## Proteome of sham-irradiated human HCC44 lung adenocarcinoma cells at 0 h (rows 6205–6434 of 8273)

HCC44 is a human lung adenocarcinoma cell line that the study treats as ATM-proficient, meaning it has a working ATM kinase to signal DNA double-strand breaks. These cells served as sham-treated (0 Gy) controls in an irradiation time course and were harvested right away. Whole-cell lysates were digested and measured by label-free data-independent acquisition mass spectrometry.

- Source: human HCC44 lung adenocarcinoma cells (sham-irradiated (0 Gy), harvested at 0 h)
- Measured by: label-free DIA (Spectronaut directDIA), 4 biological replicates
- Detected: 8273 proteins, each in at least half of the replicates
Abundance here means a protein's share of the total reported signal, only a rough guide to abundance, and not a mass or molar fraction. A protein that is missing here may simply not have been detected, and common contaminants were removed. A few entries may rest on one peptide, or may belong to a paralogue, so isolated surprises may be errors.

gene_name,name,share (ppm)
GLRX2,"Glutaredoxin-2, mitochondrial",5.6
SEC61A2,Protein transport protein Sec61 subunit alpha isoform 2,5.5
RABEPK,Rab9 effector protein with kelch motifs,5.5
GLRX,Glutaredoxin-1,5.5
SGSH,N-sulphoglucosamine sulphohydrolase,5.5
WDR55,WD repeat-containing protein 55,5.5
LSM2,U6 snRNA-associated Sm-like protein LSm2,5.5
ASF1A,Histone chaperone ASF1A,5.5
SLC22A5,Organic cation/carnitine transporter 2,5.5
ZNF687,Zinc finger protein 687,5.5
AACS,Acetoacetyl-CoA synthetase,5.5
NBR1,Next to BRCA1 gene 1 protein,5.5
ARFGEF2,Brefeldin A-inhibited guanine nucleotide-exchange protein 2,5.5
GEMIN6,Gem-associated protein 6,5.5
MOCOS,Molybdenum cofactor sulfurase,5.5
UBE4B,Ubiquitin conjugation factor E4 B,5.5
SHPK,Sedoheptulokinase,5.5
USP1,Ubiquitin carboxyl-terminal hydrolase 1,5.5
ADARB1,Double-stranded RNA-specific editase 1,5.5
POT1,Protection of telomeres protein 1,5.5
TARS3,"Threonine--tRNA ligase 2, cytoplasmic",5.5
COMMD3,COMM domain-containing protein 3,5.5
ASAP1,"Arf-GAP with SH3 domain, ANK repeat and PH domain-containing protein 1",5.5
ACAD10,Acyl-CoA dehydrogenase family member 10,5.5
AIRIM,AFG2-interacting ribosome maturation factor,5.5
CDC42EP2,Cdc42 effector protein 2,5.5
SPEG,Striated muscle preferentially expressed protein kinase,5.5
BUB1,Mitotic checkpoint serine/threonine-protein kinase BUB1,5.5
LXN,Latexin,5.5
ERCC4,DNA repair endonuclease XPF,5.5
AKIRIN2,Akirin-2,5.4
GET4,Golgi to ER traffic protein 4 homolog,5.4
NDRG1,Protein NDRG1,5.4
TADA3,Transcriptional adapter 3,5.4
TBC1D15,TBC1 domain family member 15,5.4
SYNJ2BP,Synaptojanin-2-binding protein,5.4
GTF2H2,General transcription factor IIH subunit 2,5.4
DNLZ,DNL-type zinc finger protein,5.4
BRD9,Bromodomain-containing protein 9,5.4
INTS15,Integrator complex subunit 15,5.4
RMND5A,E3 ubiquitin-protein transferase RMND5A,5.4
PLEKHG3,Pleckstrin homology and RhoGEF domain containing G3,5.4
CPA4,Carboxypeptidase A4,5.4
SPINDOC,Spindlin interactor and repressor of chromatin-binding protein,5.4
AP5M1,AP-5 complex subunit mu-1,5.4
POGK,Pogo transposable element with KRAB domain,5.4
ARID2,AT-rich interactive domain-containing protein 2,5.4
TPCN1,Two pore channel protein 1,5.4
RELB,Transcription factor RelB,5.4
ASPHD1,Aspartate beta-hydroxylase domain-containing protein 1,5.4
ETV3,ETS translocation variant 3,5.4
PEX6,Peroxisomal ATPase PEX6,5.4
CDR2,Cerebellar degeneration-related protein 2,5.4
POLE,DNA polymerase epsilon catalytic subunit A,5.4
SLC25A30,Kidney mitochondrial carrier protein 1,5.4
HECTD3,E3 ubiquitin-protein ligase HECTD3,5.4
GABPB2,GA binding protein transcription factor subunit beta 2,5.3
PIGH,Phosphatidylinositol N-acetylglucosaminyltransferase subunit H,5.3
FOXM1,Forkhead box protein M1,5.3
PDP2,"[Pyruvate dehydrogenase [acetyl-transferring]]-phosphatase 2, mitochondrial",5.3
CTPS2,CTP synthase 2,5.3
LRP6,Low-density lipoprotein receptor-related protein 6,5.3
ATG3,Ubiquitin-like-conjugating enzyme ATG3,5.3
RPIA,Ribose-5-phosphate isomerase,5.3
PDCD4,Programmed cell death protein 4,5.3
CPA1/CPB1,Carboxypeptidase A1,5.3
VPS54,Vacuolar protein sorting-associated protein 54,5.3
ARHGEF5,Rho guanine nucleotide exchange factor 5,5.3
METTL8,tRNA N(3)-methylcytidine methyltransferase,5.3
CDK17,Cyclin-dependent kinase 17,5.3
AFF1,AF4/FMR2 family member 1,5.3
TMEM135,Transmembrane protein 135,5.3
FAM111B,Serine protease FAM111B,5.3
CDC123,Translation initiation factor eIF2 assembly protein,5.3
UBXN6,UBX domain-containing protein 6,5.3
BRMS1,Breast cancer metastasis-suppressor 1,5.3
PRELID3B,PRELI domain containing protein 3B,5.3
UNC119B,Protein unc-119 homolog B,5.3
ANAPC16,Anaphase-promoting complex subunit 16,5.3
PLTP,Phospholipid transfer protein,5.3
FBRSL1,Fibrosin like 1,5.3
GNPTG,N-acetylglucosamine-1-phosphotransferase subunit gamma,5.3
EPG5,Ectopic P granules protein 5 homolog,5.3
TDRD3,Tudor domain-containing protein 3,5.3
PGGT1B,Geranylgeranyl transferase type-1 subunit beta,5.2
MMADHC,Cobalamin trafficking protein CblD,5.2
NFATC2IP,NFATC2-interacting protein,5.2
SGMS2,Phosphatidylcholine:ceramide cholinephosphotransferase 2,5.2
PIP4K2B,Phosphatidylinositol 5-phosphate 4-kinase type-2 beta,5.2
PTPRS,Receptor-type tyrosine-protein phosphatase S,5.2
FRRS1,Ferric-chelate reductase 1,5.2
PALMD,Palmdelphin,5.2
MGLL,Monoglyceride lipase,5.2
FAM219A,Protein FAM219A,5.2
MAK16,Protein MAK16 homolog,5.2
TAPT1,Transmembrane anterior posterior transformation protein 1 homolog,5.2
EVI2A,Protein EVI2A,5.2
EIF5A2,Eukaryotic translation initiation factor 5A-2,5.2
ATXN1,Ataxin-1,5.2
JARID2,Protein Jumonji,5.2
GPAT2,"Glycerol-3-phosphate acyltransferase 2, mitochondrial",5.2
SLC35G2,Solute carrier family 35 member G2,5.2
SBNO2,Protein strawberry notch homolog 2,5.2
UCKL1,Uridine-cytidine kinase-like 1,5.2
SMYD5,Protein-lysine N-trimethyltransferase SMYD5,5.2
BMPR2,Bone morphogenetic protein receptor type-2,5.2
FOXP4,Forkhead box protein P4,5.2
AGL,Glycogen debranching enzyme,5.2
USP4,Ubiquitin carboxyl-terminal hydrolase 4,5.2
ZBTB10,Zinc finger and BTB domain-containing protein 10,5.2
EML2,Echinoderm microtubule-associated protein-like 2,5.2
TENT4B,Terminal nucleotidyltransferase 4B,5.2
PPP2R2D,Serine/threonine-protein phosphatase 2A 55 kDa regulatory subunit B delta isoform,5.2
ITGB1BP1,Integrin beta-1-binding protein 1,5.2
CORO1A,Coronin-1A,5.2
HOXB7,Homeobox protein Hox-B7,5.2
PPP6R1,Serine/threonine-protein phosphatase 6 regulatory subunit 1,5.2
FBXW11,F-box/WD repeat-containing protein 11,5.2
CCDC97,Coiled-coil domain-containing protein 97,5.2
DVL1,Segment polarity protein dishevelled homolog DVL-1,5.1
GDAP1,Ganglioside-induced differentiation-associated protein 1,5.1
INAFM2,Putative transmembrane protein INAFM2,5.1
EML3,Echinoderm microtubule-associated protein-like 3,5.1
TK2,"Thymidine kinase 2, mitochondrial",5.1
GRK6,G protein-coupled receptor kinase 6,5.1
AKR1B10,Aldo-keto reductase family 1 member B10,5.1
PTGR2,Prostaglandin reductase 2,5.1
NUDT8,Mitochondrial coenzyme A diphosphatase NUDT8,5.1
GTF2A1,Transcription initiation factor IIA subunit 1,5.1
FAM76A,Protein FAM76A,5.1
OBI1,ORC ubiquitin ligase 1,5.1
BARD1,BRCA1-associated RING domain protein 1,5.1
POC1A,POC1 centriolar protein homolog A,5.1
AP3S2,AP-3 complex subunit sigma-2,5.1
ICA1,Islet cell autoantigen 1,5.1
C5orf22,UPF0489 protein C5orf22,5.1
PPTC7,Protein phosphatase PTC7 homolog,5.1
FBXO7,F-box only protein 7,5.1
SPEM3,Uncharacterized protein SPEM3,5.1
MBOAT1,Membrane-bound glycerophospholipid O-acyltransferase 1,5.1
SRD5A3,Polyprenal reductase,5.1
NUDCD3,NudC domain-containing protein 3,5.1
TTLL5,Tubulin polyglutamylase TTLL5,5.1
DTL,Denticleless E3 ubiquitin protein ligase homolog,5.1
LRIG2,Leucine-rich repeats and immunoglobulin-like domains protein 2,5.1
SDCBP2,Syntenin-2,5.1
C3orf33,Protein C3orf33,5.1
DIS3L2,DIS3-like exonuclease 2,5.1
CLEC16A,Protein CLEC16A,5.1
USP47,Ubiquitin carboxyl-terminal hydrolase 47,5.1
FBXO11,F-box only protein 11,5.1
LRRC20,Leucine-rich repeat-containing protein 20,5.1
TMEM35B,Transmembrane protein 35B,5
ZNF691,Zinc finger protein 691,5
CCDC88C,Protein Daple,5
AGR2,Anterior gradient protein 2 homolog,5
PSEN2,Presenilin-2,5
UBAP1,Ubiquitin-associated protein 1,5
ORC1,Origin recognition complex subunit 1,5
MMP15,Matrix metalloproteinase-15,5
EPB41L5,Band 4.1-like protein 5,5
VPS8,Vacuolar protein sorting-associated protein 8 homolog,5
HOMEZ,Homeobox and leucine zipper protein Homez,5
THAP12,52 kDa repressor of the inhibitor of the protein kinase,5
DMAP1,DNA methyltransferase 1-associated protein 1,5
LRP12,Low-density lipoprotein receptor-related protein 12,5
FADS3,Fatty acid desaturase 3,5
EDEM2,ER degradation-enhancing alpha-mannosidase-like protein 2,5
STK35,Serine/threonine-protein kinase 35,5
LRRC1,Leucine-rich repeat-containing protein 1,5
MFSD4B,Sodium-dependent glucose transporter 1,5
ECD,Protein ecdysoneless homolog,5
CHCHD5,Coiled-coil-helix-coiled-coil-helix domain-containing protein 5,5
GGNBP2,Gametogenetin-binding protein 2,5
POLR2M,"DNA-directed RNA polymerase II subunit GRINL1A, isoforms 4/5",5
CAVIN2,Caveolae-associated protein 2,5
AAGAB,Alpha- and gamma-adaptin-binding protein p34,5
CENPB,Major centromere autoantigen B,5
KRI1,Protein KRI1 homolog,5
PPM1F,Protein phosphatase 1F,5
MKS1,Tectonic-like complex member MKS1,5
ANKRD52,Serine/threonine-protein phosphatase 6 regulatory ankyrin repeat subunit C,5
ZDHHC21,Palmitoyltransferase ZDHHC21,5
ARIH1,E3 ubiquitin-protein ligase ARIH1,5
CCDC59,Thyroid transcription factor 1-associated protein 26,5
ARID4A,AT-rich interactive domain-containing protein 4A,5
BCL10,B-cell lymphoma/leukemia 10,5
METTL5,rRNA N(6)-adenosine-methyltransferase METTL5,5
STXBP4,Syntaxin-binding protein 4,5
DHFR,Dihydrofolate reductase,5
POLR1H,DNA-directed RNA polymerase I subunit RPA12,5
PIR,Pirin,5
EOLA1/EOLA2,Protein EOLA1,5
VAV2,Guanine nucleotide exchange factor VAV2,5
ATXN3,Ataxin-3,5
RBM24,RNA-binding protein 24,5
GSTT1,Glutathione S-transferase theta-1,4.9
ZKSCAN4,Zinc finger protein with KRAB and SCAN domains 4,4.9
GNE,Bifunctional UDP-N-acetylglucosamine 2-epimerase/N-acetylmannosamine kinase,4.9
B4GALT2,"Beta-1,4-galactosyltransferase 2",4.9
SPATA33,Spermatogenesis-associated protein 33,4.9
PRKACB,cAMP-dependent protein kinase catalytic subunit beta,4.9
RP9,Retinitis pigmentosa 9 protein,4.9
GK5,Glycerol kinase 5,4.9
REXO4,RNA exonuclease 4,4.9
ZKSCAN8,Zinc finger protein with KRAB and SCAN domains 8,4.9
NKTR,NK-tumor recognition protein,4.9
SGMS1,Phosphatidylcholine:ceramide cholinephosphotransferase 1,4.9
PIAS3,E3 SUMO-protein ligase PIAS3,4.9
TYMP,Thymidine phosphorylase,4.9
LRRC8B,Volume-regulated anion channel subunit LRRC8B,4.9
AIG1,Androgen-induced gene 1 protein,4.9
HMGA2,High mobility group protein HMGI-C,4.9
CMTR2,Cap-specific mRNA (nucleoside-2'-O-)-methyltransferase 2,4.9
R3HDM1,R3H domain-containing protein 1,4.9
PANK1,Pantothenate kinase 1,4.9
PTPN13,Tyrosine-protein phosphatase non-receptor type 13,4.9
FANCL,FA complementation group L,4.9
PARG,Poly(ADP-ribose) glycohydrolase,4.9
PPIL4,Peptidyl-prolyl cis-trans isomerase-like 4,4.9
IFI27L2,Interferon alpha-inducible protein 27-like protein 2,4.9
OR4A15,Olfactory receptor 4A15,4.9
SPAG1,Sperm-associated antigen 1,4.9
GNPDA2,Glucosamine-6-phosphate deaminase 2,4.9
UXT,Protein UXT,4.9
CSPG4,Chondroitin sulfate proteoglycan 4,4.9
XPO6,Exportin-6,4.9
PARN,Poly(A)-specific ribonuclease PARN,4.9
CEP44,Centrosomal protein of 44 kDa,4.9
SP110,Sp110 nuclear body protein,4.9